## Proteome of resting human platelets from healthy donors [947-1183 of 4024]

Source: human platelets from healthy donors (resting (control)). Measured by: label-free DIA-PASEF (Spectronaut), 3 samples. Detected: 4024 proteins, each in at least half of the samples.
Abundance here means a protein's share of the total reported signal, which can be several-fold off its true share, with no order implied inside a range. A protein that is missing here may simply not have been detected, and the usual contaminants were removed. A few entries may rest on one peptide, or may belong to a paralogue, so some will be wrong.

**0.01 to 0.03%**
Alanine--tRNA ligase, cytoplasmic (AARS1) [P49588]; Multidrug resistance-associated protein 1 (ABCC1) [P33527]; Abl interactor 2 (ABI2) [Q9NYB9]; Acyl-coenzyme A thioesterase 8 (ACOT8) [O14734]; Actin-related protein 10 (ACTR10) [Q9NZ32]; Adenylate cyclase type 6 (ADCY6) [O43306]; Beta-adducin (ADD2) [P35612]; Gamma-adducin (ADD3) [Q9UEY8]; Apoptosis-inducing factor 1, mitochondrial (AIFM1) [O95831]; 4-trimethylaminobutyraldehyde dehydrogenase (ALDH9A1) [P49189]; Dol-P-Glc:Glc(2)Man(9)GlcNAc(2)-PP-Dol alpha-1,2-glucosyltransferase (ALG10) [Q5BKT4]; AP-2 complex subunit mu (AP2M1) [Q96CW1]; AP-3 complex subunit mu-1 (AP3M1) [Q9Y2T2]; ADP-ribosylation factor-like protein 8B (ARL8B) [Q9NVJ2]; Arginyl-tRNA--protein transferase 1 (ATE1) [O95260].
Atlastin-3 (ATL3) [Q6DD88]; Sodium/potassium-transporting ATPase subunit alpha-1 (ATP1A1) [P05023]; Sodium/potassium-transporting ATPase subunit beta-3 (ATP1B3) [P54709]; ATP synthase F(0) complex subunit g, mitochondrial (ATP5MG) [O75964]; ATP synthase F(0) complex subunit k, mitochondrial (ATP5MK) [Q96IX5]; V-type proton ATPase 116 kDa subunit a 1 (ATP6V0A1) [Q93050]; Large proline-rich protein BAG6 (BAG6) [P46379]; Calcium-binding protein 39 (CAB39) [Q9Y376]; Cysteine--tRNA ligase, cytoplasmic (CARS1) [P49589]; E3 ubiquitin-protein ligase CBL (CBL) [P22681]; Carbonyl reductase [NADPH] 3 (CBR3) [O75828]; Membrane cofactor protein (CD46) [P15529]; CD99 antigen (CD99) [P14209]; Charged multivesicular body protein 6 (CHMP6) [Q96FZ7]; Claudin-3 (CLDN3) [O15551].
Clathrin light chain B (CLTB) [P09497]; Coatomer subunit epsilon (COPE) [O14579]; Cytochrome c oxidase subunit 7B, mitochondrial (COX7B) [P24311]; Copine-3 (CPNE3) [O75131]; Exportin-2 (CSE1L) [P55060]; Casein kinase II subunit alpha (CSNK2A1) [P68400]; CTD small phosphatase-like protein (CTDSPL) [O15194]; Cathepsin D (CTSD) [P07339]; Cytohesin-3 (CYTH3) [O43739]; Putative hydrolase DDAH2 (DDAH2) [O95865]; DNA damage-binding protein 1 (DDB1) [Q16531]; DnaJ homolog subfamily A member 2 (DNAJA2) [O60884]; Dedicator of cytokinesis protein 10 (DOCK10) [Q96BY6]; Dedicator of cytokinesis protein 8 (DOCK8) [Q8NF50]; EH domain-containing protein 4 (EHD4) [Q9H223].
Translation initiation factor eIF2B subunit alpha (EIF2B1) [Q14232]; Eukaryotic translation initiation factor 2 subunit 3 (EIF2S3) [P41091]; Eukaryotic translation initiation factor 4 gamma 1 (EIF4G1) [Q04637]; Eukaryotic translation initiation factor 4 gamma 2 (EIF4G2) [P78344]; Engulfment and cell motility protein 1 (ELMO1) [Q92556]; Echinoderm microtubule-associated protein-like 2 (EML2) [O95834]; Erbin (ERBIN) [Q96RT1]; Mitochondrial fission 1 protein (FIS1) [Q9Y3D6]; Peptidyl-prolyl cis-trans isomerase FKBP2 (FKBP2) [P26885]; FERM domain-containing protein 4B (FRMD4B) [Q9Y2L6]; 1,4-alpha-glucan-branching enzyme (GBE1) [Q04446]; Glyoxalase domain-containing protein 4 (GLOD4) [Q9HC38]; Glutaredoxin-3 (GLRX3) [O76003]; GMP reductase 2 (GMPR2) [Q9P2T1]; G-protein-signaling modulator 3 (GPSM3) [Q9Y4H4].
Glycogenin-1 (GYG1) [P46976]; Hydroxyacylglutathione hydrolase, mitochondrial (HAGH) [Q16775]; Hemoglobin subunit delta (HBD) [P02042]; Hematopoietic lineage cell-specific protein (HCLS1) [P14317]; E3 ubiquitin-protein ligase HECTD3 (HECTD3) [Q5T447]; Hepatocyte growth factor-regulated tyrosine kinase substrate (HGS) [O14964]; Very-long-chain 3-oxoacyl-CoA reductase (HSD17B12) [Q53GQ0]; Putative heat shock protein HSP 90-beta 2 (HSP90AB2P) [Q58FF8]; Heat shock protein 105 kDa (HSPH1) [Q92598]; Pro-interleukin-16 (IL16) [Q14005]; Inositol polyphosphate 4-phosphatase type II (INPP4B) [O15327]; Importin-5 (IPO5) [O00410]; Importin-7 (IPO7) [O95373]; Junctional adhesion molecule C (JAM3) [Q9BX67]; Uncharacterized protein KIAA0513 (KIAA0513) [O60268].
Importin subunit alpha-3 (KPNA4) [O00629]; Galectin-1 (LGALS1) [P09382]; LHFPL tetraspan subfamily member 2 protein (LHFPL2) [Q6ZUX7]; Leucine-rich repeat-containing protein 47 (LRRC47) [Q8N1G4]; Leucine-rich repeat flightless-interacting protein 1 (LRRFIP1) [Q32MZ4]; Lysophospholipase-like protein 1 (LYPLAL1) [Q5VWZ2]; Mannosyl-oligosaccharide 1,2-alpha-mannosidase IA (MAN1A1) [P33908]; Mitogen-activated protein kinase 10 (MAPK10) [P53779]; Mitogen-activated protein kinase 3 (MAPK3) [P27361]; MAP kinase-activated protein kinase 2 (MAPKAPK2) [P49137]; Methionine--tRNA ligase, cytoplasmic (MARS1) [P56192]; [F-actin]-monooxygenase MICAL1 (MICAL1) [Q8TDZ2]; Cytochrome c oxidase subunit 1 (MT-CO1) [P00395]; Myotubularin (MTM1) [Q13496]; SH2/SH3 adapter protein NCK1 (NCK1) [P16333].
NADH dehydrogenase [ubiquinone] 1 alpha subcomplex subunit 10, mitochondrial (NDUFA10) [O95299]; Cytochrome c oxidase subunit NDUFA4 (NDUFA4) [O00483]; NADH dehydrogenase [ubiquinone] 1 beta subcomplex subunit 11, mitochondrial (NDUFB11) [Q9NX14]; NADH dehydrogenase [ubiquinone] 1 beta subcomplex subunit 3 (NDUFB3) [O43676]; NADH-ubiquinone oxidoreductase 75 kDa subunit, mitochondrial (NDUFS1) [P28331]; Serine/threonine-protein kinase Nek9 (NEK9) [Q8TD19]; Glycylpeptide N-tetradecanoyltransferase 1 (NMT1) [P30419]; Nuclear migration protein nudC (NUDC) [Q9Y266]; Osteoclast-stimulating factor 1 (OSTF1) [Q92882]; Ubiquitin thioesterase OTUB1 (OTUB1) [Q96FW1]; Succinyl-CoA:3-ketoacid coenzyme A transferase 1, mitochondrial (OXCT1) [P55809]; Phosphofurin acidic cluster sorting protein 1 (PACS1) [Q6VY07]; Platelet-derived growth factor subunit B (PDGFB) [P01127]; Phosphatidylinositol 5-phosphate 4-kinase type-2 beta (PIP4K2B) [P78356]; Phosphatidylinositol transfer protein beta isoform (PITPNB) [P48739].
Cytoplasmic phosphatidylinositol transfer protein 1 (PITPNC1) [Q9UKF7]; Fibrocystin-L (PKHD1L1) [Q86WI1]; Serine/threonine-protein kinase N1 (PKN1) [Q16512]; 1-phosphatidylinositol 4,5-bisphosphate phosphodiesterase beta-2 (PLCB2) [Q00722]; 1-phosphatidylinositol 4,5-bisphosphate phosphodiesterase beta-3 (PLCB3) [Q01970]; Pleckstrin homology domain-containing family O member 2 (PLEKHO2) [Q8TD55]; Plasminogen (PLG) [P00747]; Perilipin-3 (PLIN3) [O60664]; Pyridoxal phosphate homeostasis protein (PLPBP) [O94903]; Inorganic pyrophosphatase 2, mitochondrial (PPA2) [Q9H2U2]; Phosphopantothenate--cysteine ligase (PPCS) [Q9HAB8]; Serine/threonine-protein phosphatase PP1-beta catalytic subunit (PPP1CB) [P62140]; Protein phosphatase 1 regulatory subunit 7 (PPP1R7) [Q15435]; Serine/threonine-protein phosphatase 6 catalytic subunit (PPP6C) [O00743]; Prostamide/prostaglandin F synthase (PRXL2B) [Q8TBF2].
26S proteasome regulatory subunit 6B (PSMC4) [P43686]; 26S proteasome non-ATPase regulatory subunit 1 (PSMD1) [Q99460]; Pseudouridylate synthase 1 homolog (PUS1) [Q9Y606]; Partner of Y14 and mago (PYM1) [Q9BRP8]; Ras-related protein Rab-37 (RAB37) [Q96AX2]; Rab3 GTPase-activating protein non-catalytic subunit (RAB3GAP2) [Q9H2M9]; Ras-related protein Rab-4A (RAB4A) [P20338]; Ras-related protein Rab-8B (RAB8B) [Q92930]; Rab GTPase-activating protein 1 (RABGAP1) [Q9Y3P9]; Ran-specific GTPase-activating protein (RANBP1) [P43487]; Ras-related protein Rap-2a (RAP2A) [P10114]; Protein RER1 (RER1) [O15258]; Regulator of G-protein signaling 6 (RGS6) [P49758]; Rho-related GTP-binding protein RhoC (RHOC) [P08134]; Reticulon-1 (RTN1) [Q16799].
Secretory carrier-associated membrane protein 2 (SCAMP2) [O15127]; Secretory carrier-associated membrane protein 3 (SCAMP3) [O14828]; Saccharopine dehydrogenase-like oxidoreductase (SCCPDH) [Q8NBX0]; SCY1-like protein 2 (SCYL2) [Q6P3W7]; Protein transport protein Sec23A (SEC23A) [Q15436]; Alpha-1-antitrypsin (SERPINA1) [P01009]; Endophilin-B2 (SH3GLB2) [Q9NR46]; Sialate O-acetylesterase (SIAE) [Q9HAT2]; S-phase kinase-associated protein 1 (SKP1) [P63208]; Tricarboxylate transport protein, mitochondrial (SLC25A1) [P53007]; Mothers against decapentaplegic homolog 2 (SMAD2) [Q15796]; Beta-1-syntrophin (SNTB1) [Q13884]; Sorting nexin-12 (SNX12) [Q9UMY4]; Sorting nexin-2 (SNX2) [O60749]; Signal peptidase complex subunit 1 (SPCS1) [Q9Y6A9].
Translocon-associated protein subunit alpha (SSR1) [P43307]; Type 2 lactosamine alpha-2,3-sialyltransferase (ST3GAL6) [Q9Y274]; Metalloreductase STEAP3 (STEAP3) [Q658P3]; Striatin (STRN) [O43815]; Striatin-4 (STRN4) [Q9NRL3]; Syntaxin-12 (STX12) [Q86Y82]; Syntaxin-binding protein 3 (STXBP3) [O00186]; Small ubiquitin-related modifier 3 (SUMO3) [P55854]; Surfeit locus protein 4 (SURF4) [O15260]; Supervillin (SVIL) [O95425]; Synaptophysin-like protein 1 (SYPL1) [Q16563]; Transforming acidic coiled-coil-containing protein 2 (TACC2) [O95359]; Serine/threonine-protein kinase TAO3 (TAOK3) [Q9H2K8]; TBC1 domain family member 15 (TBC1D15) [Q8TC07]; Testis-expressed protein 264 (TEX264) [Q9Y6I9].
Transmembrane emp24 domain-containing protein 4 (TMED4) [Q7Z7H5]; Protein TMED8 (TMED8) [Q6PL24]; Transmembrane protein 64 (TMEM64) [Q6YI46]; Thiol S-methyltransferase TMT1A (TMT1A) [Q9H8H3]; TRIO and F-actin-binding protein (TRIOBP) [Q9H2D6]; Translin (TSN) [Q15631]; Tubulin alpha-1C chain (TUBA1C) [Q9BQE3]; Thioredoxin domain-containing protein 17 (TXNDC17) [Q9BRA2]; NEDD8-conjugating enzyme Ubc12 (UBE2M) [P61081]; UBX domain-containing protein 1 (UBXN1) [Q04323]; Regulator of nonsense transcripts 2 (UPF2) [Q9HAU5]; Ubiquitin carboxyl-terminal hydrolase 14 (USP14) [P54578]; Valine--tRNA ligase (VARS1) [P26640]; Vacuolar ATPase assembly integral membrane protein VMA21 (VMA21) [Q3ZAQ7]; Intermembrane lipid transfer protein VPS13C (VPS13C) [Q709C8].
Vacuolar protein sorting-associated protein 29 (VPS29) [Q9UBQ0]; V-type immunoglobulin domain-containing suppressor of T-cell activation (VSIR) [Q9H7M9]; Exportin-1 (XPO1) [O14980]; CAAX prenyl protease 1 homolog (ZMPSTE24) [O75844]; Zinc finger ZZ-type and EF-hand domain-containing protein 1 (ZZEF1) [O43149].

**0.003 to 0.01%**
ATP-binding cassette sub-family C member 4 (ABCC4) [O15439]; sn-1-specific diacylglycerol lipase ABHD11 (ABHD11) [Q8NFV4]; Mitochondrial inner membrane m-AAA protease component AFG3L2 (AFG3L2) [Q9Y4W6]; 1-acyl-sn-glycerol-3-phosphate acyltransferase alpha (AGPAT1) [Q99943]; Alkyldihydroxyacetonephosphate synthase, peroxisomal (AGPS) [O00116]; AH receptor-interacting protein (AIP) [O00170]; AP-1 complex subunit sigma-2 (AP1S2) [P56377]; Rho guanine nucleotide exchange factor 7 (ARHGEF7) [Q14155]; Armadillo repeat-containing X-linked protein 3 (ARMCX3) [Q9UH62]; Actin-related protein 2/3 complex subunit 1A (ARPC1A) [Q92747]; Atlastin-1 (ATL1) [Q8WXF7]; Copper transport protein ATOX1 (ATOX1) [O00244]; Calmodulin-1 (CALM1/CALM2/CALM3) [P0DP23]; Charged multivesicular body protein 4b (CHMP4B) [Q9H444]; CLIP-associating protein 1 (CLASP1) [Q7Z460]; CAP-Gly domain-containing linker protein 2 (CLIP2) [Q9UDT6]; CTP synthase 1 (CTPS1) [P17812]; CXXC motif containing zinc binding protein (CZIB) [Q9NWV4].
Dystroglycan 1 (DAG1) [Q14118]; DENN domain-containing protein 3 (DENND3) [A2RUS2]; Deoxyribose-phosphate aldolase (DERA) [Q9Y315]; DnaJ homolog subfamily B member 11 (DNAJB11) [Q9UBS4]; DnaJ homolog subfamily B member 6 (DNAJB6) [O75190]; Cytoplasmic dynein 1 heavy chain 1 (DYNC1H1) [Q14204]; Elongation factor 2 (EEF2) [P13639]; Eukaryotic translation initiation factor 2 subunit 2 (EIF2S2) [P20042]; COP9 signalosome complex subunit 1 (GPS1) [Q13098]; Huntingtin (HTT) [P42858]; LanC-like protein 2 (LANCL2) [Q9NS86]; Dual specificity mitogen-activated protein kinase kinase 2 (MAP2K2) [P36507]; Mitogen-activated protein kinase kinase kinase kinase 4 (MAP4K4) [O95819]; N-acetyl-D-glucosamine kinase (NAGK) [Q9UJ70]; NADH dehydrogenase [ubiquinone] 1 alpha subcomplex subunit 13 (NDUFA13) [Q9P0J0]; NADH dehydrogenase [ubiquinone] 1 alpha subcomplex subunit 8 (NDUFA8) [P51970]; Serine/threonine-protein kinase Nek7 (NEK7) [Q8TDX7]; Neudesin (NENF) [Q9UMX5].
Protein NipSnap homolog 2 (NIPSNAP2) [O75323]; NLR family member X1 (NLRX1) [Q86UT6]; P2X purinoceptor 1 (P2RX1) [P51575]; Serine/threonine-protein kinase PAK 2 (PAK2) [Q13177]; Receptor expression-enhancing protein 5 (REEP5) [Q00765]; Specifically androgen-regulated gene protein (SARG) [Q9BW04]; Sec1 family domain-containing protein 1 (SCFD1) [Q8WVM8]; Septin-9 (SEPTIN9) [Q9UHD8]; Monocarboxylate transporter 4 (SLC16A3) [O15427]; Serine/threonine-protein kinase 26 (STK26) [Q9P289]; Stonin-2 (STON2) [Q8WXE9]; Protein SGT1 homolog (SUGT1) [Q9Y2Z0]; Transforming acidic coiled-coil-containing protein 1 (TACC1) [O75410]; Regulator of nonsense transcripts 1 (UPF1) [Q92900]; Proto-oncogene vav (VAV1) [P15498]; Vacuolar protein sorting-associated protein 26B (VPS26B) [Q4G0F5].